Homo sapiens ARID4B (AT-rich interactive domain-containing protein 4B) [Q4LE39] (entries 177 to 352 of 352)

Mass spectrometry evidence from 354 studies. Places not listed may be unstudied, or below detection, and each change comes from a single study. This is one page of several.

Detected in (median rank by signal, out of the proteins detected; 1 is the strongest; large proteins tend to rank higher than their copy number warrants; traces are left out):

* renal proximal tubular epithelial cells | no. 4300 of 7500 (1 study)
* neurons | no. 3800 of 5800 (1 study)
* SW480 cells | no. 4500 of 8200 (4 studies, 3300 to 5800)
* trophectoderm-like cells | no. 4600 of 8600 (1 study)
* 293T cells (Homo sapiens with Severe acute respiratory syndrome coronavirus 2) | no. 4300 of 7600 (1 study)
* double-positive cells | no. 3800 of 5800 (1 study)
* LM3 cells | no. 3600 of 5300 (1 study)
* 293T cells | no. 4400 of 7600 (1 study)
* Huh7 cells (Homo sapiens with Severe acute respiratory syndrome coronavirus 2) | no. 4400 of 7600 (1 study)
* HEK293T cells (Homo sapiens with Severe acute respiratory syndrome coronavirus 2) | no. 3600 of 5200 (1 study)
* A2780 cells | no. 4400 of 7600 (2 studies, 3500 to 5200)
* SK-MEL-28 cells | no. 5200 of 11000 (1 study)
* cholangiocytes | no. 4400 of 7500 (1 study)
* HepG2 cells | no. 4400 of 7600 (6 studies, 2600 to 6200)
* UT-7 cells | no. 3900 of 5900 (1 study)
* breast | no. 3900 of 5900 (1 study)
* AML cells | no. 3900 of 6000 (1 study)
* bone marrow plasma cells | no. 3900 of 5900 (1 study)
* SIG-M5 cells | no. 3900 of 5800 (1 study)
* colon cancer cells | no. 4000 of 6100 (1 study)
* Flp-In 293 cells | no. 4500 of 7700 (1 study)
* RCC4 cells | no. 4100 of 6300 (1 study)
* tumor pericytes | no. 3900 of 5600 (1 study)
* Hep3B2.1-7 cells | no. 4200 of 6600 (1 study)
* EGI-1 cells | no. 4000 of 5800 (1 study)
* U1 cells (Homo sapiens with Human immunodeficiency virus 1) | no. 4200 of 6400 (1 study)
* T24 cells | no. 4700 of 7700 (2 studies, 2900 to 6400)
* HEL92.1.7 cells | no. 4100 of 5800 (1 study)
* MCF10A cells | no. 4500 of 7200 (3 studies, 3200 to 6400)
* telencephalic organoids | no. 4100 of 5900 (1 study)
* SNU-423 cells | no. 4300 of 6600 (1 study)
* Kasumi-1 cells | no. 4100 of 5900 (1 study)
* iPSC-derived astrocytes (Homo sapiens with JC polyomavirus) | no. 4700 of 7600 (1 study)
* Calu-3 cells | no. 4600 of 7400 (1 study)
* SKM-1 cells | no. 4200 of 6000 (1 study)
* lung | no. 5300 of 9800 (2 studies, 5000 to 5600)
* iPSC-derived dopaminergic neurons | no. 5100 of 8800 (1 study)
* MOLM-13 cells | no. 4400 of 6600 (2 studies, 2600 to 6200)
* NCI-H1568 cells | no. 4600 of 7200 (1 study)
* Ramos cells | no. 4400 of 6600 (1 study)
* mesenchymal stem cells | no. 4600 of 6900 (2 studies, 3900 to 5200)
* MEG-01 cells | no. 4800 of 7400 (1 study)
* proximal tubular epithelial cells | no. 4400 of 6400 (1 study)
* Caco-2 cells | no. 4800 of 7400 (1 study)
* Caco-2 cells (Homo sapiens with Severe acute respiratory syndrome coronavirus 2) | no. 4800 of 7400 (1 study)
* iPSC-derived cardiomyocytes | no. 5900 of 11000 (1 study)
* HEK293 Flp-In cells | no. 5200 of 8400 (1 study)
* OPM-2 cells | no. 5200 of 8100 (1 study)
* EBC-1 cells | no. 4800 of 7100 (1 study)
* KYSE-270 cells | no. 5200 of 8300 (1 study)
* A-498 cells | no. 5000 of 7400 (1 study)
* MCF7 and T47D cells | no. 5000 of 7400 (1 study)
* GAMG cells | no. 5000 of 7400 (1 study)
* placenta barrier model | no. 5000 of 7200 (1 study)
* pancreatic tumor | no. 5400 of 8200 (2 studies, 5200 to 5600)
* glioblastoma cells | no. 5600 of 8700 (2 studies, 4400 to 6900)
* LP-1 cells | no. 5500 of 8100 (1 study)
* DLD-1 cells | no. 5900 of 9300 (2 studies, 5900 to 6000)
* mobilized peripheral blood CD34+ cells | no. 5700 of 8300 (1 study)
* PC-3 cells | no. 6300 of 9000 (1 study)
* iPSC-derived macrophages | no. 6400 of 9100 (1 study)

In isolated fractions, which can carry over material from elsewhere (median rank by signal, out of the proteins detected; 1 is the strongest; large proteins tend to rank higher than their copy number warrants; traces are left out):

* RPE1 cells, chromatin | no. 530 of 4600 (1 study)
* Huh7 cells, nucleus | no. 830 of 4200 (1 study)
* HEK293 cells, chromatin | no. 940 of 4500 (1 study)
* fibroblasts, nucleus (Homo sapiens with Murine respirovirus) | no. 1700 of 6600 (1 study)
* fibroblasts, nucleus | no. 1900 of 6600 (1 study)

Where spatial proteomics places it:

* nucleus | NCI-H1568 cells, NCI-H1975 cells, NCI-H727 cells, HEK293 cells, SGBS adipocytes
* nucleosol | HCC827 cells, MCF7 cells, NCI-H322 cells

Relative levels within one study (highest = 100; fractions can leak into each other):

* endometrium cancer cell lines 100, esophagus cancer cell lines 93, bone cancer cell lines 80, ovary cancer cell lines 73, down to pleura cancer cell lines 42
* MDA-MB-453 cells 100, HCC1599 cells 85, SUM185PE cells 80, HCC1937 cells 78, down to BT-549 cells 43
* TT cells 100, COR-L24 cells 89, SU.86.86 cells 68, KYSE-270 cells 36
* HPAC cells 100, Panc 10.05 cells 73, PANC-1 cells 71, MIA PaCa-2 cells 68, down to SW1990 cells 18
* fractions of neural stem cells: nucleus 100, whole 45, cytosol 41

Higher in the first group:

* human HCT116 cells; indisulam (24 h) vs DMSO: 1.5x (n=6)
* cytosolic fraction of human HEK293 cells; MG132 vs untreated, in wild type: 1.6x (n=3)
* cytosolic fraction of human HEK293 cells; MG132 vs untreated, in Tim8b knockout: 2x (n=3)
* human HEK293T cells; MLN4924 (2 µM, 24 h) vs DMSO: 1.6x (n=3)
* human HEK293T cells; chronic heat stress 39 °C for 1 day vs 37 °C, wild type: 1.5x (n=3)
* human HEK293T cells; chronic heat stress 39 °C for 1 day vs 37 °C, Hsp90β knockout: 1.5x (n=3)
* human HEK293T cells; MG132 vs DMSO in complete medium: 1.6x (n=4)
* human HFFF-TERT fibroblasts; MG132 (from 2 h after infection) vs no MG132, in vaccinia virus infection at 12 h: 1.6x (n=3)
* human induced pluripotent stem cells 201B7 vs human dermal fibroblasts HDF1388 in culture; iPSC 201B7 vs parental dermal fibroblasts: 5.2x (n=3)
* human K029A melanoma cells; chronic BRAF-inhibitor resistant vs parental, both DMSO-treated: 1.4x (n=3)
* human K562 cells; 10-fold excess cysteine vs complete medium (24 h): 1.6x (n=4)
* human MIA PaCa-2 pancreatic cancer cells; hydroxychloroquine vs water control: quantified only in HCQ (n=3)

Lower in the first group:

* human 22Rv1 prostate cancer cells; PeS-9 (4 µM, 48 h) vs DMSO vehicle: 2.4x (n=3)
* human A549 lung adenocarcinoma cells; bleomycin (60 ug/mL, 72 h) vs DMSO control: 1.6x (n=5)
* human A549-ACE2 cells; SARS-CoV-2 infection (24 h) vs mock: 1.5x (n=4)
* human acute myeloid leukaemia cells; TGS1 knockdown vs control shRNA: 1.5x (n=3)
* human ASC/TERT1 adipose-derived mesenchymal stem cells carrying an empty vector; osteogenic induction for 14 days vs growth medium (day 0), mock control cells: 2.6x (n=3)
* primary B cells isolated from human peripheral blood and cultured; EBV infection (4 days) vs uninfected: 1.9x (n=3)
* primary B cells isolated from human peripheral blood and cultured; EBV infection (7 days) vs uninfected: 2.1x (n=3)
* primary B cells isolated from human peripheral blood and cultured; EBV infection (14 days) vs uninfected: 2.2x (n=3)
* primary B cells isolated from human peripheral blood and cultured; EBV infection (28 days) vs uninfected: 2.3x (n=3)
* 10-week cortical organoids differentiated from human induced pluripotent stem cells vs human induced pluripotent stem cells (UCLiOO017-A-1 line); cortical organoids (IDMA medium) vs undifferentiated iPSCs: 3.7x (n=3)
* 10-week cortical organoids differentiated from human induced pluripotent stem cells vs human induced pluripotent stem cells (UCLiOO017-A-1 line); cortical organoids (BrainPhys medium) vs undifferentiated iPSCs: 3.5x (n=3)
* human HEK293T cells; cysteine-free medium vs complete medium (24 h): 1.6x (n=4)
* human Hs578T breast cancer cells; CD44 siRNA knockdown vs control: 1.3x (n=3)
* human Huh7.5 hepatoma cells transduced with lentivirus; dengue virus 2 infection vs mock, in empty-vector control cells: 3.6x (n=5)
* NP-40-soluble fraction of human IMR90 lung fibroblasts; replicative senescent vs proliferative, both ATP-supplemented: 1.6x (n=4)
* proliferative early-passage human IMR90 lung fibroblasts; serum starvation (0.01% FBS, 1 day) vs complete medium: 1.5x (n=3)
* human iPSC-derived cells carrying doxycycline-inducible NGN2, cultured feeder-free; day 14 of neuronal induction vs undifferentiated iPSCs: 1.7x (n=3)
* human KOLF2.1J iPSCs differentiated into neurons in culture; day 10 of neuronal differentiation vs undifferentiated iPSCs: 1.8x (n=5)
* human KOLF2.1J iPSCs differentiated into neurons in culture; day 14 of neuronal differentiation vs undifferentiated iPSCs: 2x (n=5)
* human KOLF2.1J iPSCs differentiated into neurons in culture; day 28 of neuronal differentiation vs undifferentiated iPSCs: 1.9x (n=5)
* human Ff-I01 iPSCs differentiated into hepatocyte-like cells in 2D culture; day 11 of differentiation vs day 0 iPSCs: 1.5x (n=3)
* human Ff-I01 iPSCs differentiated into hepatocyte-like cells in 2D culture; day 13 of differentiation vs day 0 iPSCs: 2.5x (n=3)
* human Ff-I01 iPSCs differentiated into hepatocyte-like cells in 2D culture; day 17 of differentiation vs day 0 iPSCs: 2.7x (n=2)
* human Ff-I01 iPSCs differentiated into hepatocyte-like cells in 2D culture; day 21 of differentiation vs day 0 iPSCs: 3.3x (n=3)
* NP-40-soluble proteins of human K562 cells; heat shock (0 h recovery) vs mock shock: 1.5x (n=3)
* NP-40-soluble proteins of human K562 cells; heat shock (1 h recovery) vs mock shock: 1.4x (n=3)
* human MDA-MB-231 breast cancer cells; palbociclib (7 days) vs DMSO, in serum-containing medium: 1.7x (n=2)
* human MDA-MB-231 breast cancer cells; palbociclib (7 days) vs DMSO, serum-free medium for the last 24 h: 1.7x (n=3)
* human MDA-MB-231 triple-negative breast cancer cells; radioresistant vs parental (radiosensitive): 2.6x (n=3)
* human PaTu-8988T pancreatic cancer cells; 5 uM brequinar (24 h) vs DMSO: 1.6x (n=3)
* human ReNcell neural stem cells differentiated into neurons; day 8 vs day 0 of neuronal induction, 2D culture: 1.5x (n=2)
* human ReNcell neural stem cells differentiated into neurons; day 18 vs day 0 of neuronal induction, 2D culture: 1.8x (n=2)
* in vitro differentiated human SGBS adipocytes; 10 µM TCBPA vs DMSO (8 days): 2.5x (n=4)
* human SH-SY5Y neuroblastoma cells; FT671 vs DMSO, undifferentiated: 2x (n=3)
* human SH-SY5Y neuroblastoma cells; differentiation for 10 days vs undifferentiated, wild type: 1.7x (n=3)
* tissue-engineered human veins; reconditioning with whole blood vs decellularized: 1.4x (n=15)
* human WI-38 fibroblast cells; aging vs control: 2.6x

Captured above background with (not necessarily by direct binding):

* streptavidin pull-downs of biotinylated proteins from human A549 cells expressing BRD9-TurboID vs streptavidin pull-downs of biotinylated proteins from human A549 cells expressing mCherry-TurboID; BRD9-TurboID vs mCherry-TurboID control: 8.4x (n=3)
* BioID streptavidin pull-downs of BirA*-GR from human Flp-In T-REx 293 cells vs streptavidin pull-downs of BirA* control from human Flp-In T-REx 293 cells; BirA*-GR pull-down vs BirA* alone, both with dexamethasone: 4x (n=2)
* BioID proximity-labeling pull-downs from human Flp-In T-REx 293 cells; BirA-ADAR1 p110 EAA mutant vs BirA-GFP, untreated: quantified only in p110 EAA untreated (n=3)
* anti-FLAG pull-downs from human HAP1 cells; HDAC1-FLAG pull-down vs control pull-down: 2000x (n=3)
* streptavidin pull-downs of biotinylated proteins from human HEK293 Flp-In T-REx cells expressing FLAG-TurboID constructs; full-length RNPS1-TurboID vs NLS-TurboID control: quantified only in RNPS1 full-length (n=4)
* Halo-tag affinity purifications from transiently transfected human 293T cells; Halo-SAP25 1-200 pull-down vs Halo alone: quantified only in SAP25 1-200 (n=2)
* Halo-tag affinity purifications from transiently transfected human 293T cells; Halo-SAP25 del110-119 pull-down vs Halo alone: quantified only in SAP25 del110-119 (n=3)
* Halo-tag affinity purifications from transiently transfected human 293T cells; Halo-SAP25 del21-40 pull-down vs Halo alone: quantified only in SAP25 del21-40 (n=3)
* streptavidin pull-downs of biotinylated proteins from human HEK293T cells expressing miniTurbo fusions; MAFG miniTurbo pull-down (DMSO) vs NLS-miniTurbo control: 14x (n=2)
* streptavidin pull-downs of biotinylated proteins from human MRC-5/hTERT lung fibroblasts expressing TurboID fusions; IRF9-TurboID vs TurboID-GFP, both with IFN-α2 for 20 min: quantified only in IRF9 20 min (n=3)
* streptavidin pull-downs of biotinylated proteins from human MRC-5/hTERT lung fibroblasts expressing TurboID fusions; IRF9-TurboID vs TurboID-GFP, both with IFN-α2 for 120 min: quantified only in IRF9 120 min (n=3)
* anti-IgG, anti-CXXC1 and anti-SETD1 immunoprecipitations from human multiple myeloma cells; CXXC1 pull-down vs IgG control: 6.3x (n=4)
* streptavidin pull-downs of biotinylated proteins from human RPE1 cells stably expressing mCherry-p62; miniTurbo-mCherry-p62 proximity labelling vs mCherry-p62 without miniTurbo: 3.2x (n=4)
* anti-FLAG pull-downs from human SW480 colon cancer cells; Flag-Tet2CD pull-down vs empty vector pull-down: quantified only in SW480 Tet2CD (n=3, technical repeats)
* anti-FLAG pull-downs from human SW620 colon cancer cells; Flag-Tet2CD pull-down vs empty vector pull-down: quantified only in SW620 Tet2CD (n=3, technical repeats)
* streptavidin pull-downs from human U2OS Flp-In T-REx cells expressing TurboID fusions, induced with tetracycline for 24 h; TurboID-TAp53β pull-down vs TurboID alone: quantified only in TAp53β (n=3)
* streptavidin pull-downs from human U2OS Flp-In T-REx cells expressing TurboID fusions, induced with tetracycline for 24 h; TurboID-Δ133p53α pull-down vs TurboID alone: quantified only in Δ133p53α (n=3)
* streptavidin pull-downs from human U2OS Flp-In T-REx cells expressing TurboID fusions, induced with tetracycline for 24 h; TurboID-Δ133p53β pull-down vs TurboID alone: quantified only in Δ133p53β (n=3)
* streptavidin pull-downs from human U2OS Flp-In T-REx cells expressing TurboID fusions, induced with tetracycline for 24 h; TurboID-Δ40p53α pull-down vs TurboID alone: quantified only in Δ40p53α (n=3)
* RIME chromatin pull-downs from human VCaP cells; SUMO2/3 pull-down vs IgG control pull-down, vehicle-treated: quantified only in SUMO DMSO vehicle (n=3)

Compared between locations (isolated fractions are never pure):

* Homo sapiens HEK293F cells; nuclear fraction vs cytoplasmic fraction: 6.3x higher (n=4)
* human HEK293T cells expressing cleavable epitope-tagged SEC61b; microsomes vs cell lysate: 1.6x lower (n=3)
* extracellular vesicles from conditioned medium of human Jurkat cells; 100,000 g pellet vs 10,000 g pellet: quantified only in 10K pellet (n=3)
* human neural stem cells; nucleus vs whole cell input: 2.2x higher (n=4)
* human neural stem cells; nucleus vs cytosol: 2.4x higher (n=4)

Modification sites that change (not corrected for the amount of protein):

* K1117 acetylation (Q4LE39): human HAP1 cells; HDAC2 knockout with catalytically inactive HDAC2 vs wild type: 1.8x lower (n=3)
* S1128 phosphorylation (Q4LE39): human PANC-1 pancreatic carcinoma cells; vvDD-IL2 vaccinia virus infection vs mock: 1.8x lower (n=4)
* S274 phosphorylation (Q4LE39): human PANC-1 pancreatic carcinoma cells; vvDD-IL2 vaccinia virus infection vs mock: 1.6x lower (n=4)
* S296 phosphorylation (Q4LE39): human pluripotent stem cells differentiating into cerebral organoids; 8 days vs 0 min of differentiation: 1.4x higher (n=4)
* S296 phosphorylation (Q4LE39): human SW837 colorectal cancer cells; MRTX1257 (72 h) vs DMSO: 1.4x lower (n=4)
* S483 phosphorylation (Q4LE39): human OVCAR5 ovarian cancer cells; cisplatin for 24 h vs untreated, V5 control cells: 3x lower (n=4)
* S483 phosphorylation (Q4LE39): human OVCAR5 ovarian cancer cells; cisplatin for 24 h vs untreated, V5-CT45 cells: 1.6x lower (n=4)
* S483 phosphorylation (Q4LE39): human PANC-1 pancreatic carcinoma cells; vvDD-IL2 vaccinia virus infection vs mock: 1.6x higher (n=4)
* S527 phosphorylation (Q4LE39): human pluripotent stem cells differentiating into cerebral organoids; 4 days vs 0 min of differentiation: 1.7x higher (n=4)
* S666 phosphorylation (Q4LE39): human BL-2 Burkitt lymphoma cells; 30 min anti-IgM stimulation vs unstimulated, both with DMSO solvent: 1.6x higher (n=2)
* S666 phosphorylation (Q4LE39): human BT-474 cells; 10% serum (10 min) vs untreated: 23x higher (n=4)
* S666 phosphorylation (Q4LE39): human cardiac myocytes (HCM) in culture; 10% serum (10 min) vs untreated: 30x higher (n=4)
* S666 phosphorylation (Q4LE39): human DLD-1 cells; 10% serum (10 min) vs untreated: 13x higher (n=4)
* S666 phosphorylation (Q4LE39): human HaCaT cells; 10% serum (10 min) vs untreated: 34x higher (n=4)
* S666 phosphorylation (Q4LE39): human ML-1 cells; 10% serum (10 min) vs untreated: 7.6x higher (n=4)
* S666 phosphorylation (Q4LE39): human PANC-1 pancreatic carcinoma cells; vvDD-IL2 vaccinia virus infection vs mock: 1.6x higher (n=4)
* S666 phosphorylation (Q4LE39): human skin-derived mast cells cultured from skin; SCF (8 min) vs untreated: quantified only in SCF 8 min (n=3)
* S666 phosphorylation (Q4LE39): human skin-derived mast cells cultured from skin; SCF (30 min) vs untreated: quantified only in SCF 30 min (n=3)
* S666 phosphorylation (Q4LE39): human skin-derived mast cells cultured from foreskin tissue; SCF (8 min) vs untreated: quantified only in SCF 8 min (n=3)
* S666 phosphorylation (Q4LE39): human skin-derived mast cells cultured from foreskin tissue; SCF (30 min) vs untreated: quantified only in SCF 30 min (n=3)
* S675 phosphorylation (Q4LE39): human cardiac myocytes (HCM) in culture; 10% serum (10 min) vs untreated: 2.8x lower (n=4)
* S675 phosphorylation (Q4LE39): human pluripotent stem cells differentiating into cerebral organoids; 4 days vs 0 min of differentiation: 1.3x higher (n=4)
* S680 phosphorylation (Q4LE39): human HaCaT cells; 10% serum (10 min) vs untreated: 51x lower (n=4)
* S790 and/or T793 phosphorylation (Q4LE39): human 59M ovarian cancer cells; CT45 siRNA vs control siRNA, untreated: 1.7x lower (n=4)
* S790 and/or T793 phosphorylation (Q4LE39): human OVCAR5 ovarian cancer cells; cisplatin for 24 h vs untreated, V5-CT45 cells: 2.4x higher (n=4)
* S912 phosphorylation (Q4LE39): human BL-2 Burkitt lymphoma cells; 30 min anti-IgM stimulation vs unstimulated, both with DMSO solvent: 2.8x lower (n=2)
* S912 phosphorylation (Q4LE39): human pluripotent stem cells differentiating into cerebral organoids; 8 days vs 0 min of differentiation: 1.5x lower (n=4)
* T481 phosphorylation (Q4LE39): human DLD-1 cells; 10% serum (10 min) vs untreated: 2.4x lower (n=4)
* T793 phosphorylation (Q4LE39): human retinal pigment epithelial cells; okadaic acid vs untreated: 1.3x lower (n=3)